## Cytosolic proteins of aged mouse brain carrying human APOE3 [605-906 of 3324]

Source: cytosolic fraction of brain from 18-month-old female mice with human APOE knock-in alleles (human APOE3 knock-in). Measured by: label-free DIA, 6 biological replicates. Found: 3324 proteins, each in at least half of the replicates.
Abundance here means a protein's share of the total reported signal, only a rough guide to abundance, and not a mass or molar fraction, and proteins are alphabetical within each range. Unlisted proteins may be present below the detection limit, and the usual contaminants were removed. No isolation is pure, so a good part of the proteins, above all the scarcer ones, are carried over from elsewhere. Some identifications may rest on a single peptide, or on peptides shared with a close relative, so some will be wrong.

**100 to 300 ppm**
gene	protein name	usual location
Abhd14b	Putative protein-lysine deacylase ABHD14B	cytoplasm and nucleus
Acat2	Acetyl-CoA acetyltransferase, cytosolic	cytoplasm and cytosol
Acot13	Acyl-coenzyme A thioesterase 13	cytoplasm and cytosol
Acot2	Acyl-coenzyme A thioesterase 2, mitochondrial	mitochondrion
Acsbg1	Long-chain-fatty-acid--CoA ligase ACSBG1	cytoplasm and cytoplasmic vesicle
Acsl6	Long-chain-fatty-acid--CoA ligase 6	mitochondrion and peroxisome
Acta1	Actin, alpha skeletal muscle	cytoplasm and cytoskeleton
Acyp2	Acylphosphatase-2	
Adk	Adenosine kinase	nucleus and cytoplasm
Adprh	ADP-ribosylhydrolase ARH1	
Adss1	Adenylosuccinate synthetase isozyme 1	cytoplasm and membrane
Adss2	Adenylosuccinate synthetase isozyme 2	cytoplasm and mitochondrion
Aimp1	Aminoacyl tRNA synthase complex-interacting multifunctional protein 1	nucleus and cytoplasm
Ak3	GTP:AMP phosphotransferase AK3, mitochondrial	mitochondrion
Alad	Delta-aminolevulinic acid dehydratase	cytoplasm and cytosol
Aldh1a7	Aldehyde dehydrogenase, cytosolic 1	cytoplasm
Aldh9a1	4-trimethylaminobutyraldehyde dehydrogenase	cytoplasm and cytosol
Ampd2	AMP deaminase 2	
Anxa3	Annexin A3	
Ap1m1	AP-1 complex subunit mu-1	Golgi and cytoplasmic vesicle
Ap3b2	AP-3 complex subunit beta-2	cytoplasmic vesicle and clathrin-coated vesicle membrane
Ap3s1	AP-3 complex subunit sigma-1	Golgi and cytoplasmic vesicle membrane
Apoe	Apolipoprotein E	secreted and extracellular space
Aprt	Adenine phosphoribosyltransferase	cytoplasm
Arcn1	Coatomer subunit delta	cytoplasm and Golgi
Arl3	ADP-ribosylation factor-like protein 3	Golgi and cytoplasm
Ass1	Argininosuccinate synthase	cytoplasm and cytosol
Atl1	Atlastin-1	endoplasmic reticulum and Golgi
Atp12a	Potassium-transporting ATPase alpha chain 2	apical cell membrane
Atp1a4	Sodium/potassium-transporting ATPase subunit alpha-4	cell membrane
Atp2a2	Sarcoplasmic/endoplasmic reticulum calcium ATPase 2	endoplasmic reticulum and sarcoplasmic reticulum membrane
Atp2b1	Plasma membrane calcium-transporting ATPase 1	cell membrane and basolateral cell membrane
Atp2b2	Plasma membrane calcium-transporting ATPase 2	cell membrane and apical cell membrane
Atp6v0c	V-type proton ATPase 16 kDa proteolipid subunit c	cytoplasmic vesicle and clathrin-coated vesicle membrane
Atp6v1f	V-type proton ATPase subunit F	cytoplasmic vesicle and secretory vesicle
Atxn10	Ataxin-10	cytoplasm and perinuclear region
Auh	Methylglutaconyl-CoA hydratase, mitochondrial	mitochondrion
Babam2	BRISC and BRCA1-A complex member 2	cytoplasm and nucleus
Bag6	Large proline-rich protein BAG6	cytoplasm and cytosol
Bphl	Serine hydrolase BPHL	mitochondrion
Bpnt1	3'(2'),5'-bisphosphate nucleotidase 1	
C1qc	Complement C1q subcomponent subunit C	secreted and cell surface
Ca8	Carbonic anhydrase-related protein	
Carhsp1	Calcium-regulated heat stable protein 1	cytoplasm and p-body
Cbr3	Carbonyl reductase [NADPH] 3	cytoplasm
Cdc37	Hsp90 co-chaperone Cdc37	cytoplasm
Cfl2	Cofilin-2	nucleus and cytoplasm
Chordc1	Cysteine and histidine-rich domain-containing protein 1	
Cntnap2	Contactin-associated protein-like 2	membrane and cell projection
Cops2	COP9 signalosome complex subunit 2	cytoplasm and nucleus
Cops3	COP9 signalosome complex subunit 3	cytoplasm and nucleus
Cops7a	COP9 signalosome complex subunit 7a	cytoplasm and nucleus
Coro1c	Coronin-1C	cell membrane and cell projection
Coro2b	Coronin-2B	cytoplasm and cytoskeleton
Cpne6	Copine-6	cytoplasm and cell membrane
Crk	Adapter molecule crk	cytoplasm and cell membrane
Crkl	Crk-like protein	
Cse1l	Exportin-2	cytoplasm and nucleus
Cst3	Cystatin-C	secreted
Ctbp1	C-terminal-binding protein 1	cytoplasm and nucleus
Ctnna2	Catenin alpha-2	cell membrane and cytoplasm
Ctsb	Cathepsin B	lysosome and melanosome
Cttn	Src substrate cortactin	cytoplasm and cytoskeleton
Cyria	CYFIP-related Rac1 interactor A	membrane
Cyth2	Cytohesin-2	cell membrane and cytoplasm
Dbn1	Drebrin	cytoplasm and cell projection
Dclk1	Serine/threonine-protein kinase DCLK1	
Dcps	m7GpppX diphosphatase	cytoplasm and nucleus
Dctn1	Dynactin subunit 1	cytoplasm and cytoskeleton
Ddb1	DNA damage-binding protein 1	cytoplasm and nucleus
Dlg1	Disks large homolog 1	cell membrane and basolateral cell membrane
Dmtn	Dematin	cytoplasm and cytosol
Dnm2	Dynamin-2	cytoplasm and cytoskeleton
Dnpep	Aspartyl aminopeptidase	cytoplasm
Dtd1	D-aminoacyl-tRNA deacylase 1	nucleus and cytoplasm
Dync1li2	Cytoplasmic dynein 1 light intermediate chain 2	cytoplasm and cytoskeleton
Echdc1	Ethylmalonyl-CoA decarboxylase	cytoplasm and cytosol
Echs1	Enoyl-CoA hydratase, mitochondrial	mitochondrion
Eci1	Enoyl-CoA delta isomerase 1, mitochondrial	mitochondrion
Eif2s1	Eukaryotic translation initiation factor 2 subunit 1	cytoplasm and stress granule
Eif3c	Eukaryotic translation initiation factor 3 subunit C	cytoplasm
Eif3j1	Eukaryotic translation initiation factor 3 subunit J-A	cytoplasm
Eif4a3	Eukaryotic initiation factor 4A-III	nucleus and cytoplasm
Eif4b	Eukaryotic translation initiation factor 4B	
Eif4h	Eukaryotic translation initiation factor 4H	cytoplasm and perinuclear region
Eipr1	EARP and GARP complex-interacting protein 1	Golgi
Eml2	Echinoderm microtubule-associated protein-like 2	cytoplasm and cytoskeleton
Ensa	Alpha-endosulfine	cytoplasm
Epb41l2	Band 4.1-like protein 2	cytoplasm and cytoskeleton
Epm2aip1	EPM2A-interacting protein 1	endoplasmic reticulum
Eprs1	Bifunctional glutamate/proline--tRNA ligase	cytoplasm and cytosol
Erp29	Endoplasmic reticulum resident protein 29	endoplasmic reticulum and melanosome
Fahd2a	Oxaloacetate tautomerase Fahd2a, mitochondrial	mitochondrion
Fbxo2	F-box only protein 2	cytoplasm and microsome membrane
Fkbp4	Peptidyl-prolyl cis-trans isomerase FKBP4	cytoplasm and cytosol
Fus	RNA-binding protein FUS	nucleus
Gad1	Glutamate decarboxylase 1	
Galk1	Galactokinase	
Gbe1	1,4-alpha-glucan-branching enzyme	
Gclc	Glutamate--cysteine ligase catalytic subunit	
Gfpt1	Glutamine--fructose-6-phosphate aminotransferase [isomerizing] 1	
Gga3	ADP-ribosylation factor-binding protein GGA3	Golgi and endosome membrane
Gmfb	Glia maturation factor beta	
Gmps	GMP synthase [glutamine-hydrolyzing]	cytoplasm and cytosol
Gnai2	Guanine nucleotide-binding protein G(i) subunit alpha-2	cytoplasm and cytoskeleton
Gnaq	Guanine nucleotide-binding protein G(q) subunit alpha	cell membrane and Golgi
Gnb1	Guanine nucleotide-binding protein G(I)/G(S)/G(T) subunit beta-1	
Gpm6a	Neuronal membrane glycoprotein M6-a	cell membrane and cell projection
Gpx1	Glutathione peroxidase 1	cytoplasm and mitochondrion
Grb2	Growth factor receptor-bound protein 2	nucleus and cytoplasm
Gsk3a	Glycogen synthase kinase-3 alpha	
Gsk3b	Glycogen synthase kinase-3 beta	cytoplasm and nucleus
Gss	Glutathione synthetase	
Gstz1	Maleylacetoacetate isomerase	cytoplasm
H1-3	Histone H1.3	nucleus and chromosome
H1-4	Histone H1.4	nucleus and chromosome
Hadha	Trifunctional enzyme subunit alpha, mitochondrial	mitochondrion
Hars1	Histidine--tRNA ligase, cytoplasmic	cytoplasm
Hibadh	3-hydroxyisobutyrate dehydrogenase, mitochondrial	mitochondrion
Hnrnpa3	Heterogeneous nuclear ribonucleoprotein A3	nucleus
Hsd17b12	Very-long-chain 3-oxoacyl-CoA reductase	endoplasmic reticulum
Hyou1	Hypoxia up-regulated protein 1	endoplasmic reticulum
Iars1	Isoleucine--tRNA ligase, cytoplasmic	cytoplasm and cytosol
Idh3g	Isocitrate dehydrogenase [NAD] subunit gamma 1, mitochondrial	mitochondrion
Ighg2b	Immunoglobulin heavy constant gamma 2B	cell membrane and secreted
Ipo5	Importin-5	cytoplasm and nucleus
Irgq	Immunity-related GTPase family Q protein	lysosome and cytoplasmic vesicle
Kctd12	BTB/POZ domain-containing protein KCTD12	presynaptic cell membrane and postsynaptic cell membrane
Kif5c	Kinesin heavy chain isoform 5C	cytoplasm and cytoskeleton
Lancl1	Glutathione S-transferase LANCL1	cytoplasm and cell membrane
Lgals1	Galectin-1	secreted and extracellular space
Lta4h	Leukotriene A-4 hydrolase	cytoplasm
Lxn	Latexin	cytoplasm
Lypla1	Acyl-protein thioesterase 1	cytoplasm and cell membrane
Lypla2	Acyl-protein thioesterase 2	cytoplasm
Map4	Microtubule-associated protein 4	cytoplasm and cytoskeleton
Mat2a	S-adenosylmethionine synthase isoform type-2	
Mat2b	Methionine adenosyltransferase 2 subunit beta	
Mcts1	Malignant T-cell-amplified sequence 1	cytoplasm
Mdp1	Magnesium-dependent phosphatase 1	
Mif	Macrophage migration inhibitory factor	secreted and cytoplasm
Mindy1	Ubiquitin carboxyl-terminal hydrolase MINDY-1	
Mink1	Misshapen-like kinase 1	cytoplasm and postsynaptic density
Mpi	Mannose-6-phosphate isomerase	cytoplasm
Mpp2	MAGUK p55 subfamily member 2	cell projection and dendrite
Mthfd1l	Monofunctional C1-tetrahydrofolate synthase, mitochondrial	mitochondrion
Myh10	Myosin-10	cell projection and lamellipodium
Myh9	Myosin-9	cytoplasm and cytoskeleton
Myl12b	Myosin regulatory light chain 12B	
Myl6	Myosin light polypeptide 6	
Myo18a	Unconventional myosin-XVIIIa	Golgi and cytoplasm
Nampt	Nicotinamide phosphoribosyltransferase	nucleus and cytoplasm
Nap1l4	Nucleosome assembly protein 1-like 4	nucleus and cytoplasm
Naxe	NAD(P)H-hydrate epimerase	mitochondrion and secreted
Nckap1	Nck-associated protein 1	cell membrane and cell projection
Ndrg4	Protein NDRG4	cytoplasm and cytosol
Necab2	N-terminal EF-hand calcium-binding protein 2	cytoplasm and cell projection
Nfasc	Neurofascin	cell membrane
Nif3l1	NIF3-like protein 1	cytoplasm and nucleus
Nipsnap1	Protein NipSnap homolog 1	mitochondrion
Nipsnap2	Protein NipSnap homolog 2	mitochondrion and cytoplasm
Nme3	Nucleoside diphosphate kinase 3	mitochondrion and cytoplasm
Nmral1	NmrA-like family domain-containing protein 1	cytoplasm and perinuclear region
Ntm	Neurotrimin	cell membrane
Nudcd3	NudC domain-containing protein 3	
Ogt	UDP-N-acetylglucosamine--peptide N-acetylglucosaminyltransferase 110 kDa subunit	cytoplasm and nucleus
P4hb	Protein disulfide-isomerase	endoplasmic reticulum and melanosome
Pacs1	Phosphofurin acidic cluster sorting protein 1	Golgi
Paics	Bifunctional phosphoribosylaminoimidazole carboxylase/phosphoribosylaminoimidazole succinocarboxamide synthetase	
Pals2	Protein PALS2	membrane
Pcbp2	Poly(rC)-binding protein 2	nucleus and cytoplasm
Pcyt2	Ethanolamine-phosphate cytidylyltransferase	
Pdap1	28 kDa heat- and acid-stable phosphoprotein	
Pdcd10	Programmed cell death protein 10	cytoplasm and Golgi
Pdcd6ip	Programmed cell death 6-interacting protein	cytoplasm and cytosol
Pepd	Xaa-Pro dipeptidase	
Pfas	Phosphoribosylformylglycinamidine synthase	cytoplasm
Phpt1	14 kDa phosphohistidine phosphatase	cytoplasm
Pld3	5'-3' exonuclease PLD3	endoplasmic reticulum and lysosome
Plpbp	Pyridoxal phosphate homeostasis protein	
Pls3	Plastin-3	cytoplasm
Por	NADPH--cytochrome P450 reductase	endoplasmic reticulum
Ppa2	Inorganic pyrophosphatase 2, mitochondrial	mitochondrion
Ppib	Peptidyl-prolyl cis-trans isomerase B	endoplasmic reticulum and melanosome
Ppp2ca	Serine/threonine-protein phosphatase 2A catalytic subunit alpha isoform	cytoplasm and nucleus
Ppp2r1b	Serine/threonine-protein phosphatase 2A 65 kDa regulatory subunit A beta isoform	
Ppp2r2a	Serine/threonine-protein phosphatase 2A 55 kDa regulatory subunit B alpha isoform	
Ppp3cc	Serine/threonine-protein phosphatase 2B catalytic subunit gamma isoform	mitochondrion
Ppp5c	Serine/threonine-protein phosphatase 5	nucleus and cytoplasm
Ppt1	Palmitoyl-protein thioesterase 1	lysosome and secreted
Prep	Prolyl endopeptidase	cytoplasm
Prkacb	cAMP-dependent protein kinase catalytic subunit beta	cytoplasm and cell membrane
Prkcg	Protein kinase C gamma type	cytoplasm and perinuclear region
Prmt1	Protein arginine N-methyltransferase 1	nucleus and nucleoplasm
Prpsap2	Phosphoribosyl pyrophosphate synthase-associated protein 2	
Prune1	Exopolyphosphatase PRUNE1	cytoplasm and nucleus
Psd3	PH and SEC7 domain-containing protein 3	cell membrane and cell projection
Psma4	Proteasome subunit alpha type-4	cytoplasm and nucleus
Psma5	Proteasome subunit alpha type-5	cytoplasm and nucleus
Psmb3	Proteasome subunit beta type-3	cytoplasm and nucleus
Psmb4	Proteasome subunit beta type-4	cytoplasm and nucleus
Psmb5	Proteasome subunit beta type-5	cytoplasm and nucleus
Psmc2	26S proteasome regulatory subunit 7	cytoplasm
Psmc3	26S proteasome regulatory subunit 6A	cytoplasm and nucleus
Psmc4	26S proteasome regulatory subunit 6B	cytoplasm and nucleus
Psmc5	26S proteasome regulatory subunit 8	cytoplasm and nucleus
Psmc6	26S proteasome regulatory subunit 10B	cytoplasm and nucleus
Psmd1	26S proteasome non-ATPase regulatory subunit 1	
Psmd11	26S proteasome non-ATPase regulatory subunit 11	
Psmd12	26S proteasome non-ATPase regulatory subunit 12	
Psmd2	26S proteasome non-ATPase regulatory subunit 2	
Psmd3	26S proteasome non-ATPase regulatory subunit 3	
Psmd5	26S proteasome non-ATPase regulatory subunit 5	
Psmd9	26S proteasome non-ATPase regulatory subunit 9	
Psph	Phosphoserine phosphatase	cytoplasm and cytosol
Ptges3	Prostaglandin E synthase 3	cytoplasm
Ptk2	Focal adhesion kinase 1	cell junction and focal adhesion
Ptpn11	Tyrosine-protein phosphatase non-receptor type 11	cytoplasm
Purb	Transcriptional regulator protein Pur-beta	nucleus
Rab27b	Ras-related protein Rab-27B	membrane and late endosome
Rab2a	Ras-related protein Rab-2A	endoplasmic reticulum and melanosome
Rabggta	Geranylgeranyl transferase type-2 subunit alpha	
Rala	Ras-related protein Ral-A	cell membrane and cleavage furrow
Rangap1	Ran GTPase-activating protein 1	cytoplasm and nucleus
Rap1b	Ras-related protein Rap-1b	cell membrane and cytoplasm
Rap1gap	Rap1 GTPase-activating protein 1	Golgi
Rasal1	RasGAP-activating-like protein 1	
Rgs6	Regulator of G-protein signaling 6	cytoplasm and cytosol
Rnh1	Ribonuclease inhibitor	cytoplasm and nucleus
Rnpep	Aminopeptidase B	secreted
Rock2	Rho-associated protein kinase 2	cytoplasm and cell membrane
Rogdi	Protein rogdi homolog	nucleus and presynapse
Rpl10	Large ribosomal subunit protein uL16	cytoplasm
Rpl10a	Large ribosomal subunit protein uL1	cytoplasm
Rpl13a	Large ribosomal subunit protein uL13	cytoplasm
Rpl18a	Large ribosomal subunit protein eL20	cytoplasm
Rpl21	Large ribosomal subunit protein eL21	cytoplasm and cytosol
Rpl23	Large ribosomal subunit protein uL14	cytoplasm
Rpl23a	Large ribosomal subunit protein uL23	cytoplasm and nucleus
Rpl24	Large ribosomal subunit protein eL24	cytoplasm
Rpl3	Large ribosomal subunit protein uL3	nucleus and nucleolus
Rpl32	Large ribosomal subunit protein eL32	cytoplasm
Rpl36	Large ribosomal subunit protein eL36	cytoplasm and cytosol
Rpl5	Large ribosomal subunit protein uL18	cytoplasm and nucleus
Rpl7a	Large ribosomal subunit protein eL8	cytoplasm
Rpl9	Large ribosomal subunit protein uL6	cytoplasm
Rplp0	Large ribosomal subunit protein uL10	nucleus and cytoplasm
Rps2	Small ribosomal subunit protein uS5	cytoplasm and nucleus
Rps23	Small ribosomal subunit protein uS12	cytoplasm and cytosol
Rps24	Small ribosomal subunit protein eS24	cytoplasm and nucleus
Rps8	Small ribosomal subunit protein eS8	cytoplasm and membrane
Rtcb	RNA-splicing ligase RtcB homolog	nucleus and cytoplasm
Sec14l2	SEC14-like protein 2	cytoplasm and nucleus
Septin11	Septin-11	cytoplasm and cytoskeleton
Septin8	Septin-8	cytoplasm and cytoskeleton
Serpinb1a	Leukocyte elastase inhibitor A	secreted and cytoplasm
Sgip1	SH3-containing GRB2-like protein 3-interacting protein 1	membrane and clathrin-coated pit
Sh3bgrl2	SH3 domain-binding glutamic acid-rich-like protein 2	nucleus
Sirt2	NAD-dependent protein deacetylase sirtuin-2	nucleus and cytoplasm
Slc12a5	Solute carrier family 12 member 5	cell membrane and cell projection
Slc25a5	ADP/ATP translocase 2	mitochondrion and membrane
Slc3a2	Amino acid transporter heavy chain SLC3A2	apical cell membrane and cell membrane
Slc4a4	Electrogenic sodium bicarbonate cotransporter 1	basolateral cell membrane and cell membrane
Slc6a1	Sodium- and chloride-dependent GABA transporter 1	cell membrane and presynapse
Slk	STE20-like serine/threonine-protein kinase	cytoplasm
Smap1	Stromal membrane-associated protein 1	cell membrane
Snx1	Sorting nexin-1	endosome membrane and Golgi
Snx2	Sorting nexin-2	early endosome membrane and cell projection
Srsf3	Serine/arginine-rich splicing factor 3	nucleus and cytoplasm
Stx12	Syntaxin-12	endosome membrane and Golgi
Stx1a	Syntaxin-1A	cytoplasmic vesicle and secretory vesicle
Sugt1	Protein SGT1 homolog	cytoplasm and nucleus
Sv2a	Synaptic vesicle glycoprotein 2A	presynapse and cytoplasmic vesicle
Sv2b	Synaptic vesicle glycoprotein 2B	cytoplasmic vesicle and secretory vesicle
Syncrip	Heterogeneous nuclear ribonucleoprotein Q	nucleus and nucleoplasm
Syt2	Synaptotagmin-2	cytoplasmic vesicle and secretory vesicle
Syt5	Synaptotagmin-5	cytoplasmic vesicle and secretory vesicle
Tbcb	Tubulin-folding cofactor B	cytoplasm and cytoskeleton
Tf	Serotransferrin	secreted
Thop1	Thimet oligopeptidase	cytoplasm
Tln2	Talin-2	cytoplasm and cell junction
Tmod2	Tropomodulin-2	cytoplasm and cytoskeleton
Tppp3	Tubulin polymerization-promoting protein family member 3	cytoplasm and cytoskeleton
Tpt1	Translationally-controlled tumor protein	cytoplasm
Trim28	Transcription intermediary factor 1-beta	nucleus
Twf1	Twinfilin-1	cytoplasm and cytoskeleton
Txndc17	Thioredoxin domain-containing protein 17	cytoplasm
Ube2d2	Ubiquitin-conjugating enzyme E2 D2	
Ubqln2	Ubiquilin-2	cytoplasm and nucleus
Uchl3	Ubiquitin carboxyl-terminal hydrolase isozyme L3	cytoplasm
Ufc1	Ubiquitin-fold modifier-conjugating enzyme 1	
Ufm1	Ubiquitin-fold modifier 1	nucleus and cytoplasm
Ugp2	UTP--glucose-1-phosphate uridylyltransferase	cytoplasm
Uso1	General vesicular transport factor p115	cytoplasm and cytosol
Usp7	Ubiquitin carboxyl-terminal hydrolase 7	nucleus and cytoplasm
Vapb	Vesicle-associated membrane protein-associated protein B	endoplasmic reticulum
Vps26a	Vacuolar protein sorting-associated protein 26A	cytoplasm and endosome membrane
Vwa5a	von Willebrand factor A domain-containing protein 5A	
Wbp2	WW domain-binding protein 2	cytoplasm and nucleus
Wdr77	Methylosome protein WDR77	nucleus and cytoplasm
Wipf3	WAS/WASL-interacting protein family member 3	cytoplasm
Xpnpep1	Xaa-Pro aminopeptidase 1	cytoplasm and cytosol